# Proteins co-purifying with MBP-tagged TTC33 from human HEK293 cells

TTC33 is a small, poorly characterized human protein built from tetratricopeptide repeats, a motif that mediates protein–protein interactions. MBP-tagged TTC33 was expressed in HEK293 cells and affinity-purified together with its bound proteins. The purification was compared with the same procedure on cells carrying an empty vector, so proteins enriched with the bait are candidate TTC33 partners. WDR61, a component of the SKI complex, is listed under its current gene name SKIC8.

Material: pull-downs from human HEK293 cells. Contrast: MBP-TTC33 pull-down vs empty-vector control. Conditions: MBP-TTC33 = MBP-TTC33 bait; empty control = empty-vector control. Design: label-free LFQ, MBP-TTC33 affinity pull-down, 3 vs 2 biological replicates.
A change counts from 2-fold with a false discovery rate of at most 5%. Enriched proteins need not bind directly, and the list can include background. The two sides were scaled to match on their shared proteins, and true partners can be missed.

Of 627 proteins compared, 45 were enriched.

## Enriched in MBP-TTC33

| Gene | Description | Fold change | Same direction in |
| --- | --- | --- | --- |
| SF3B3 | Splicing factor 3B subunit 3 | 200× | 3/3 |
| SF3A3 | Splicing factor 3A subunit 3 | 170× | 3/3 |
| SF3A2 | Splicing factor 3A subunit 2 | 160× | 3/3 |
| SF3A1 | Splicing factor 3A subunit 1 | 130× | 3/3 |
| SF3B2 | Splicing factor 3B subunit 2 | 110× | 3/3 |
| SF3B1 | Splicing factor 3B subunit 1 | 110× | 3/3 |
| SF3B5 | Splicing factor 3B subunit 5 | 78× | 3/3 |
| SF3B6 | Splicing factor 3B subunit 6 | 70× | 3/3 |
| SNRPB2 | U2 small nuclear ribonucleoprotein B'' | 67× | 3/3 |
| SNRPA1 | U2 small nuclear ribonucleoprotein A' | 57× | 3/3 |
| SF3B4 | Splicing factor 3B subunit 4 | 44× | 3/3 |
| STIP1 | Stress-induced-phosphoprotein 1 | 11× | 3/3 |
| HSP90AA1 | Heat shock protein HSP 90-alpha | 6.8× | 3/3 |
| SNRPD2 | Small nuclear ribonucleoprotein Sm D2 | 6.5× | 3/3 |
| SNRPG/SNRPGP15 | Small nuclear ribonucleoprotein G | 6.1× | 3/3 |
| SNRPE | Small nuclear ribonucleoprotein E | 5.5× | 3/3 |
| SNRPB/SNRPN | Small nuclear ribonucleoprotein-associated proteins B and B' | 5.2× | 3/3 |
| SNRPD3 | Small nuclear ribonucleoprotein Sm D3 | 4.9× | 3/3 |
| SNRPD1 | Small nuclear ribonucleoprotein Sm D1 | 4.9× | 3/3 |
| ECPAS | Proteasome adapter and scaffold protein ECM29 | 2.9× | 3/3 |
| NDUFS3 | NADH dehydrogenase [ubiquinone] iron-sulfur protein 3, mitochondrial | 2.5× | 3/3 |
| SACM1L | Phosphatidylinositol-3-phosphatase SAC1 | 2.4× | 3/3 |
| VWA8 | von Willebrand factor A domain-containing protein 8 | 2.3× | 3/3 |
| TIMM23 | Mitochondrial import inner membrane translocase subunit Tim23 | 2.3× | 2/2 |
| P4HB | Protein disulfide-isomerase | 2.2× | 3/3 |
| HSP90AB1 | Heat shock protein HSP 90-beta | 2.2× | 3/3 |
| HSPA1A/HSPA1B | Heat shock 70 kDa protein 1A | 2.2× | 3/3 |
| FANCI | Fanconi anemia group I protein | 2.1× | 3/3 |

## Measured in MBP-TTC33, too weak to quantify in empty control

| Gene | Description | Replicates detected |
| --- | --- | --- |
| TTC33 | Tetratricopeptide repeat protein 33 | 3/3 |
| SKIC8 | Superkiller complex protein 8 | 3/3 |
| CCDC97 | Coiled-coil domain-containing protein 97 | 3/3 |
| PPP2R1A | Serine/threonine-protein phosphatase 2A 65 kDa regulatory subunit A alpha isoform | 3/3 |
| PHF5A | PHD finger-like domain-containing protein 5A | 3/3 |
| PPP2CA | Serine/threonine-protein phosphatase 2A catalytic subunit alpha isoform | 3/3 |
| UNG | Uracil-DNA glycosylase | 3/3 |
| PPP2R2A | Serine/threonine-protein phosphatase 2A 55 kDa regulatory subunit B alpha isoform | 3/3 |
| ARL8A/ARL8B | ADP-ribosylation factor-like protein 8A | 3/3 |
| TRIR | Telomerase RNA component interacting RNase | 3/3 |
| PPP2R2D | Serine/threonine-protein phosphatase 2A 55 kDa regulatory subunit B delta isoform | 3/3 |
| UBR5 | E3 ubiquitin-protein ligase UBR5 | 3/3 |
| NUP133 | Nuclear pore complex protein Nup133 | 3/3 |
| NDUFA13 | NADH dehydrogenase [ubiquinone] 1 alpha subcomplex subunit 13 | 3/3 |
| EIF3G | Eukaryotic translation initiation factor 3 subunit G | 3/3 |
| BUB3 | Mitotic checkpoint protein BUB3 | 3/3 |
| ATXN10 | Ataxin-10 | 3/3 |

The most strongly enriched proteins are subunits of the SF3A and SF3B splicing complexes and U2 snRNP proteins (SNRPB2, SNRPA1). Several proteins were detected only with the bait, including SKIC8 (WDR61), PHF5A, CCDC97, uracil-DNA glycosylase UNG, and PP2A subunits PPP2R1A, PPP2CA, PPP2R2A and PPP2R2D. The moderate enrichment of HSP90 and STIP1 is typical of chaperones that bind overexpressed bait proteins.